# Escherichia coli yijO Uncharacterized HTH-type transcriptional regulator YijO

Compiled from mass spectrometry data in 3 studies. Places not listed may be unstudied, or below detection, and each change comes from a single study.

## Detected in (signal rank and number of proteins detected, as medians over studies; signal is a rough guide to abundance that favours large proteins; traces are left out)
biofilm  rank 1600 of 2400 (1 study)
cultured cells  rank 1900 of 2700 (1 study)

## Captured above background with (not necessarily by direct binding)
PL5 probe enrichment vs DMSO — probe-labelled proteins enriched from live Escherichia coli K12 ΔpdxJ cells — quantified only in PL5 (n=3)
PL8 probe enrichment vs DMSO — probe-labelled proteins enriched from live Escherichia coli K12 ΔpdxJ cells — quantified only in PL8 (n=3)